Title: Protein content of mouse BV2 microglial cell lysates (1 to 279 of 2233)

BV2 is an immortalised mouse microglial cell line that is widely used as a model of brain-resident macrophages. Whole-cell lysates were analysed by label-free mass spectrometry. The lysates may come from the study's different culture conditions, which include expression of the biotin ligase TurboID and stimulation with bacterial lipopolysaccharide (LPS), a trigger of inflammatory activation.

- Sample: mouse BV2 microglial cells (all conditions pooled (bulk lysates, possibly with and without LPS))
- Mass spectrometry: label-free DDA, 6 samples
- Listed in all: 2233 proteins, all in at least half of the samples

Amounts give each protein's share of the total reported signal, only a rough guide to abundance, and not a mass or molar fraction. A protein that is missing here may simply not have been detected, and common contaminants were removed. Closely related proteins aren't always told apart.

rank	gene name	protein	share (%)	seen in
1	Actb	Actin, cytoplasmic 1	4.1	6/6
2	Gapdh	Glyceraldehyde-3-phosphate dehydrogenase	1.5	6/6
3	Vim	Vimentin	1.4	6/6
4	Prdx1	Peroxiredoxin-1	1.3	6/6
5	Aldoa	Fructose-bisphosphate aldolase A	1.2	6/6
6	Eef1a1/Eef1a2	Elongation factor 1-alpha 1	1.2	6/6
7	Pkm	Pyruvate kinase PKM	1.1	6/6
8	Prdx4	Peroxiredoxin-4	1	6/6
9	Rps27a/Ubc	Ubiquitin-ribosomal protein eS31 fusion protein	0.96	6/6
10	Hsp90ab1	Heat shock protein HSP 90-beta	0.87	6/6
11	Ldha	L-lactate dehydrogenase A chain	0.87	6/6
12	Arg1	Arginase-1	0.85	6/6
13	Snx1	Sorting nexin-1	0.84	6/6
14	Ppia	Peptidyl-prolyl cis-trans isomerase A	0.82	6/6
15	Fabp5	Fatty acid-binding protein 5	0.81	6/6
16	Txn	Thioredoxin	0.76	6/6
17	Hspa5	Endoplasmic reticulum chaperone BiP	0.67	6/6
18	Calr	Calreticulin	0.67	6/6
19	Hspa8	Heat shock cognate 71 kDa protein	0.65	6/6
20	Cfl1	Cofilin-1	0.62	6/6
21	Pgam1	Phosphoglycerate mutase 1	0.56	6/6
22	Eno1	Alpha-enolase	0.53	6/6
23	Tuba1a/Tuba3a	Tubulin alpha-1A chain	0.5	6/6
24	Ptma	Prothymosin alpha	0.5	6/6
25	Rplp2	Large ribosomal subunit protein P2	0.49	6/6
26	Lgals1	Galectin-1	0.49	6/6
27	Pfn1	Profilin-1	0.45	6/6
28	Tpi1	Triosephosphate isomerase	0.44	6/6
29	Hsp90aa1	Heat shock protein HSP 90-alpha	0.43	6/6
30	Pgk1	Phosphoglycerate kinase 1	0.42	6/6
31	Ncl	Nucleolin	0.4	6/6
32	Eif5a	Eukaryotic translation initiation factor 5A-1	0.4	6/6
33	Calm3/Calml3	Calmodulin-3	0.39	6/6
34	S100a4	Protein S100-A4	0.38	6/6
35	Ahnak2	AHNAK nucleoprotein 2	0.38	6/6
36	Hnrnpa3	Heterogeneous nuclear ribonucleoprotein A3	0.37	6/6
37	Npm1	Nucleophosmin	0.35	6/6
38	Tubb4b/Tubb4a	Tubulin beta-4B chain	0.35	6/6
39	Tkt	Transketolase	0.35	6/6
40	Ywhae	14-3-3 protein epsilon	0.34	6/6
41	Gsn	Gelsolin	0.34	6/6
42	Ywhaz	14-3-3 protein zeta/delta	0.33	6/6
43	Pgd	6-phosphogluconate dehydrogenase, decarboxylating	0.33	6/6
44	Tubb5	Tubulin beta-5 chain	0.31	6/6
45	Hnrnpa2b1	Heterogeneous nuclear ribonucleoproteins A2/B1	0.31	6/6
46	Ctsk	Cathepsin K	0.3	6/6
47	Pdia3	Protein disulfide-isomerase A3	0.3	6/6
48	Mif	Macrophage migration inhibitory factor	0.3	6/6
49	Rps20	Small ribosomal subunit protein uS10	0.29	6/6
50	Set	Protein SET	0.29	6/6
51	Nme2	Nucleoside diphosphate kinase B	0.28	6/6
52	Phgdh	D-3-phosphoglycerate dehydrogenase	0.27	6/6
53	Gpi	Glucose-6-phosphate isomerase	0.26	6/6
54	Echdc3	Enoyl-CoA hydratase domain-containing protein 3, mitochondrial	0.26	6/6
55	Ran/Rasl2-9	GTP-binding nuclear protein Ran	0.25	6/6
56	Rps2	Small ribosomal subunit protein uS5	0.25	6/6
57	Dbi	Acyl-CoA-binding protein	0.24	6/6
58	Syap1	Synapse-associated protein 1	0.24	6/6
59	Usp5	Ubiquitin carboxyl-terminal hydrolase 5	0.24	6/6
60	Eef2	Elongation factor 2	0.24	6/6
61	Basp1	Brain acid soluble protein 1	0.23	6/6
62	Rpl17	Large ribosomal subunit protein uL22	0.23	6/6
63	Hnrnpa1	Heterogeneous nuclear ribonucleoprotein A1	0.23	6/6
64	Eef1g	Elongation factor 1-gamma	0.22	6/6
65	Lgals3	Galectin-3	0.22	6/6
66	Rps11	Small ribosomal subunit protein uS17	0.22	6/6
67	Rpl12	Large ribosomal subunit protein uL11	0.21	6/6
68	Ctsz	Cathepsin Z	0.21	6/6
69	Hspd1	60 kDa heat shock protein, mitochondrial	0.21	6/6
70	Capg	Macrophage-capping protein	0.21	6/6
71	Ywhag	14-3-3 protein gamma	0.21	6/6
72	Rpl21	Large ribosomal subunit protein eL21	0.21	6/6
73	Arhgdia	Rho GDP-dissociation inhibitor 1	0.2	6/6
74	Rps19	Small ribosomal subunit protein eS19	0.2	6/6
75	Pebp1	Phosphatidylethanolamine-binding protein 1	0.2	6/6
76	Rack1	Small ribosomal subunit protein RACK1	0.2	6/6
77	Rps3a	Small ribosomal subunit protein eS1	0.2	6/6
78	Rpl4	Large ribosomal subunit protein uL4	0.19	6/6
79	Esd	S-formylglutathione hydrolase	0.19	6/6
80	Rpsa	Small ribosomal subunit protein uS2	0.19	6/6
81	Rnh1	Ribonuclease inhibitor	0.18	6/6
82	Eef1b	Elongation factor 1-beta	0.18	6/6
83	Rpl10a	Large ribosomal subunit protein uL1	0.18	6/6
84	Rps3	Small ribosomal subunit protein uS3	0.18	6/6
85	Lcp1	Plastin-2	0.18	6/6
86	Mdh2	Malate dehydrogenase, mitochondrial	0.18	6/6
87	Rpl7a	Large ribosomal subunit protein eL8	0.18	6/6
88	Rpl8	Large ribosomal subunit protein uL2	0.18	6/6
89	Rpl3	Large ribosomal subunit protein uL3	0.18	6/6
90	Anxa4	Annexin A4	0.18	6/6
91	Rpl5	Large ribosomal subunit protein uL18	0.18	6/6
92	Ipo5	Importin-5	0.18	6/6
93	Cct2	T-complex protein 1 subunit beta	0.18	6/6
94	Gstm1	Glutathione S-transferase Mu 1	0.18	6/6
95	Psma5	Proteasome subunit alpha type-5	0.17	6/6
96	Rps14	Small ribosomal subunit protein uS11	0.17	6/6
97	Hnrnpk	Heterogeneous nuclear ribonucleoprotein K	0.17	6/6
98	Rpl18	Large ribosomal subunit protein eL18	0.17	6/6
99	Anxa2	Annexin A2	0.17	6/6
100	Rps8	Small ribosomal subunit protein eS8	0.17	6/6
101	Rps12	Small ribosomal subunit protein eS12	0.17	6/6
102	H2bc3/H2bc9/Hist1h2bp/…	Histone H2B type 1-B	0.17	6/6
103	Atp5f1b	ATP synthase F(1) complex catalytic subunit beta, mitochondrial	0.17	6/6
104	Rpl11	Large ribosomal subunit protein uL5	0.16	6/6
105	Ahnak	AHNAK nucleoprotein	0.16	6/6
106	Hmgb1	High mobility group protein B1	0.16	6/6
107	Rpl27a	Large ribosomal subunit protein uL15	0.16	6/6
108	Rpl35	Large ribosomal subunit protein uL29	0.16	6/6
109	Psap	Prosaposin	0.16	6/6
110	Pa2g4	Proliferation-associated protein 2G4	0.16	6/6
111	Rpl23a	Large ribosomal subunit protein uL23	0.16	6/6
112	Ctsd	Cathepsin D	0.16	6/6
113	Rps6	Small ribosomal subunit protein eS6	0.16	6/6
114	Ctsa	Lysosomal protective protein	0.16	6/6
115	Atp5f1a	ATP synthase F(1) complex subunit alpha, mitochondrial	0.15	6/6
116	Rps13	Small ribosomal subunit protein uS15	0.15	6/6
117	Rpl36	Large ribosomal subunit protein eL36	0.15	6/6
118	Rps15a	Small ribosomal subunit protein uS8	0.15	6/6
119	Rps18	Small ribosomal subunit protein uS13	0.15	6/6
120	Fdps	Farnesyl pyrophosphate synthase	0.15	6/6
121	Eif4a1	Eukaryotic initiation factor 4A-I	0.15	6/6
122	Tpm3	Tropomyosin alpha-3 chain	0.15	6/6
123	Rpl31	Large ribosomal subunit protein eL31	0.15	6/6
124	Rps28	Small ribosomal subunit protein eS28	0.15	6/6
125	Rpl6	Large ribosomal subunit protein eL6	0.15	6/6
126	Hsp90b1	Endoplasmin	0.15	6/6
127	Tagln2	Transgelin-2	0.15	6/6
128	Rpl27	Large ribosomal subunit protein eL27	0.15	6/6
129	Rps16	Small ribosomal subunit protein uS9	0.15	6/6
130	Rps7	Small ribosomal subunit protein eS7	0.15	6/6
131	Rpl7	Large ribosomal subunit protein uL30	0.15	6/6
132	Eef1d	Elongation factor 1-delta	0.15	6/6
133	Hnrnpab	Heterogeneous nuclear ribonucleoprotein A/B	0.14	6/6
134	Ywhab	14-3-3 protein beta/alpha	0.14	6/6
135	Msn	Moesin	0.14	6/6
136	Rplp0	Large ribosomal subunit protein uL10	0.14	6/6
137	Plek	Pleckstrin	0.14	6/6
138	Hspe1	10 kDa heat shock protein, mitochondrial	0.14	6/6
139	Sh3bgrl3	SH3 domain-binding glutamic acid-rich-like protein 3	0.14	6/6
140	Rplp1	Large ribosomal subunit protein P1	0.14	6/6
141	Cstb	Cystatin-B	0.14	6/6
142	Rpl26	Large ribosomal subunit protein uL24	0.14	6/6
143	Rpl13	Large ribosomal subunit protein eL13	0.14	6/6
144	Cotl1	Coactosin-like protein	0.14	6/6
145	Psat1	Phosphoserine aminotransferase	0.14	6/6
146	Atp6v1b2	V-type proton ATPase subunit B, brain isoform	0.14	6/6
147	Cycs	Cytochrome c, somatic	0.13	6/6
148	Ybx1	Y-box-binding protein 1	0.13	6/6
149	Tpt1	Translationally-controlled tumor protein	0.13	6/6
150	Sfn	14-3-3 protein sigma	0.13	6/6
151	Cct3	T-complex protein 1 subunit gamma	0.13	6/6
152	Pdia6	Protein disulfide-isomerase A6	0.13	6/6
153	Clic1	Chloride intracellular channel protein 1	0.13	6/6
154	Fkbp1a	Peptidyl-prolyl cis-trans isomerase FKBP1A	0.13	6/6
155	Ywhaq	14-3-3 protein theta	0.13	6/6
156	Fabp4	Fatty acid-binding protein, adipocyte	0.12	6/6
157	Stip1	Stress-induced-phosphoprotein 1	0.12	6/6
158	Mdh1	Malate dehydrogenase, cytoplasmic	0.12	6/6
159	Rpl9	Large ribosomal subunit protein uL6	0.12	6/6
160	Rps15	Small ribosomal subunit protein uS19	0.12	6/6
161	Prdx2	Peroxiredoxin-2	0.12	6/6
162	Prdx6	Peroxiredoxin-6	0.12	6/6
163	Cap1	Adenylyl cyclase-associated protein 1	0.12	6/6
164	H3-3a/H3c2/H3c1/…	Histone H3.3	0.12	6/6
165	Rps9	Small ribosomal subunit protein uS4	0.12	6/6
166	Rpl23	Large ribosomal subunit protein uL14	0.12	6/6
167	Serbp1	SERPINE1 mRNA-binding protein 1	0.12	6/6
168	Rps4x	Small ribosomal subunit protein eS4	0.12	6/6
169	Ifi204	Interferon-activable protein 204	0.12	6/6
170	Rpl13a	Large ribosomal subunit protein uL13	0.12	6/6
171	Cct5	T-complex protein 1 subunit epsilon	0.12	6/6
172	Psma1	Proteasome subunit alpha type-1	0.11	6/6
173	Rps26	Small ribosomal subunit protein eS26	0.11	6/6
174	Hnrnpf	Heterogeneous nuclear ribonucleoprotein F	0.11	6/6
175	Pcna	Proliferating cell nuclear antigen	0.11	6/6
176	Cct8	T-complex protein 1 subunit theta	0.11	6/6
177	Prkcsh	Glucosidase 2 subunit beta	0.11	6/6
178	Rpl10/Rpl10l	Large ribosomal subunit protein uL16	0.11	6/6
179	Aprt	Adenine phosphoribosyltransferase	0.11	6/6
180	P4hb	Protein disulfide-isomerase	0.11	6/6
181	Mtpn	Myotrophin	0.11	6/6
182	Lrpprc	Leucine-rich PPR motif-containing protein, mitochondrial	0.11	6/6
183	Fus	RNA-binding protein FUS	0.11	6/6
184	Myl6	Myosin light polypeptide 6	0.11	6/6
185	Anp32a	Acidic leucine-rich nuclear phosphoprotein 32 family member A	0.11	6/6
186	Rps10	Small ribosomal subunit protein eS10	0.11	6/6
187	Cltc	Clathrin heavy chain 1	0.11	6/6
188	Arf1/Arf3	ADP-ribosylation factor 1	0.11	6/6
189	Psma7	Proteasome subunit alpha type-7	0.11	6/6
190	Slc25a5	ADP/ATP translocase 2	0.11	6/6
191	Lrpap1	Alpha-2-macroglobulin receptor-associated protein	0.11	6/6
192	Naca	Nascent polypeptide-associated complex subunit alpha	0.1	6/6
193	Hnrnpu	Heterogeneous nuclear ribonucleoprotein U	0.1	6/6
194	Pabpc1	Polyadenylate-binding protein 1	0.1	6/6
195	Park7	Parkinson disease protein 7 homolog	0.1	6/6
196	Coro1a	Coronin-1A	0.1	6/6
197	Atp6v1a	V-type proton ATPase catalytic subunit A	0.1	6/6
198	Nup85	Nuclear pore complex protein Nup85	0.1	4/6
199	Capzb	F-actin-capping protein subunit beta	0.1	6/6
200	Hspa4	Heat shock 70 kDa protein 4	0.1	6/6
201	Taldo1	Transaldolase	0.1	6/6
202	Hnrnph2	Heterogeneous nuclear ribonucleoprotein H2	0.099	6/6
203	Actr3	Actin-related protein 3	0.099	6/6
204	St13	Hsc70-interacting protein	0.098	6/6
205	Rps21	Small ribosomal subunit protein eS21	0.098	6/6
206	Rpl28	Large ribosomal subunit protein eL28	0.098	6/6
207	Apex1	DNA repair nuclease/redox regulator APEX1	0.096	6/6
208	Arhgdib	Rho GDP-dissociation inhibitor 2	0.096	6/6
209	Rpl14	Large ribosomal subunit protein eL14	0.096	6/6
210	Anp32b	Acidic leucine-rich nuclear phosphoprotein 32 family member B	0.095	6/6
211	Arpc1b	Actin-related protein 2/3 complex subunit 1B	0.095	6/6
212	Rpl18a	Large ribosomal subunit protein eL20	0.095	6/6
213	Rps27	Small ribosomal subunit protein eS27	0.094	6/6
214	Ranbp1	Ran-specific GTPase-activating protein	0.094	6/6
215	Hspa9	Stress-70 protein, mitochondrial	0.093	6/6
216	Hdgf	Hepatoma-derived growth factor	0.093	6/6
217	Gdi2	Rab GDP dissociation inhibitor beta	0.093	6/6
218	Cct4	T-complex protein 1 subunit delta	0.093	6/6
219	Erh	Enhancer of rudimentary homolog	0.093	6/6
220	Eif2s1	Eukaryotic translation initiation factor 2 subunit 1	0.092	6/6
221	Atp6v1g1	V-type proton ATPase subunit G 1	0.092	6/6
222	Akr1a1	Aldo-keto reductase family 1 member A1	0.092	6/6
223	Canx	Calnexin	0.091	6/6
224	H4c1	Histone H4	0.091	6/6
225	Idh1	Isocitrate dehydrogenase [NADP] cytoplasmic	0.091	6/6
226	Hnrnpd	Heterogeneous nuclear ribonucleoprotein D0	0.091	6/6
227	Pcbp1	Poly(rC)-binding protein 1	0.09	6/6
228	Vcp	Transitional endoplasmic reticulum ATPase	0.09	6/6
229	Rps5	Small ribosomal subunit protein uS7	0.09	6/6
230	Got1	Aspartate aminotransferase, cytoplasmic	0.089	6/6
231	Rpl32	Large ribosomal subunit protein eL32	0.089	6/6
232	Fau	Ubiquitin-like FUBI-ribosomal protein eS30 fusion protein	0.088	6/6
233	Rps17	Small ribosomal subunit protein eS17	0.088	6/6
234	Tuba1c/Tuba8	Tubulin alpha-1C chain	0.088	6/6
235	Ahcy	Adenosylhomocysteinase	0.088	6/6
236	Rac1/Rac3	Ras-related C3 botulinum toxin substrate 1	0.088	6/6
237	Bax	Apoptosis regulator BAX	0.086	6/6
238	Blvra	Biliverdin reductase A	0.086	6/6
239	Ppib	Peptidyl-prolyl cis-trans isomerase B	0.086	6/6
240	Cd9	CD9 antigen	0.085	6/6
241	Dnah3	Dynein axonemal heavy chain 3	0.085	6/6
242	Pdcd6ip	Programmed cell death 6-interacting protein	0.084	6/6
243	Rpl35a	Large ribosomal subunit protein eL33	0.084	6/6
244	Eif2s3x/Eif2s3y	Eukaryotic translation initiation factor 2 subunit 3, X-linked	0.084	6/6
245	G6pdx	Glucose-6-phosphate 1-dehydrogenase X	0.084	6/6
246	Atic	Bifunctional purine biosynthesis protein ATIC	0.084	6/6
247	Rpl30	Large ribosomal subunit protein eL30	0.084	6/6
248	Rpl36a	Large ribosomal subunit protein eL42	0.084	6/6
249	Ptges3	Prostaglandin E synthase 3	0.084	6/6
250	Atp6v1e1	V-type proton ATPase subunit E 1	0.083	6/6
251	Cct6a	T-complex protein 1 subunit zeta	0.082	6/6
252	Gsto1	Glutathione S-transferase omega-1	0.082	6/6
253	Prdx5	Peroxiredoxin-5, mitochondrial	0.082	6/6
254	Nampt	Nicotinamide phosphoribosyltransferase	0.081	6/6
255	Sars1	Serine--tRNA ligase, cytoplasmic	0.081	6/6
256	Ddx5	Probable ATP-dependent RNA helicase DDX5	0.081	6/6
257	Anp32e	Acidic leucine-rich nuclear phosphoprotein 32 family member E	0.081	6/6
258	Psme1	Proteasome activator complex subunit 1	0.08	6/6
259	Eif3j1/Eif3j2	Eukaryotic translation initiation factor 3 subunit J-A	0.08	6/6
260	Atox1	Copper transport protein ATOX1	0.08	6/6
261	Dars1	Aspartate--tRNA ligase, cytoplasmic	0.079	6/6
262	Iqgap1	Ras GTPase-activating-like protein IQGAP1	0.078	6/6
263	Psma6	Proteasome subunit alpha type-6	0.078	6/6
264	Capza1	F-actin-capping protein subunit alpha-1	0.078	6/6
265	Ak2	Adenylate kinase 2, mitochondrial	0.078	6/6
266	Rhog	Rho-related GTP-binding protein RhoG	0.077	6/6
267	Ctsb	Cathepsin B	0.077	6/6
268	Plin3	Perilipin-3	0.077	6/6
269	Fkbp3	Peptidyl-prolyl cis-trans isomerase FKBP3	0.077	6/6
270	Blvrb	Flavin reductase (NADPH)	0.076	6/6
271	Aldh2	Aldehyde dehydrogenase, mitochondrial	0.075	6/6
272	Mela	CCHC-type domain-containing protein	0.075	6/6
273	Flii	Protein flightless-1 homolog	0.075	6/6
274	Psmd13	26S proteasome non-ATPase regulatory subunit 13	0.075	6/6
275	Usp14	Ubiquitin carboxyl-terminal hydrolase 14	0.075	6/6
276	Adh5	Alcohol dehydrogenase class-3	0.075	6/6
277	Ap2a1	AP-2 complex subunit alpha-1	0.075	6/6
278	Gstp1	Glutathione S-transferase P 1	0.075	6/6
279	Lmna	Prelamin-A/C	0.074	6/6

Besides actin, vimentin, glycolytic enzymes and chaperones, the list contains macrophage-type proteins such as arginase-1, galectin-1, S100a4, cathepsin K and macrophage migration inhibitory factor. Because conditions may be mixed, the levels of inflammation-responsive proteins are averages over the conditions.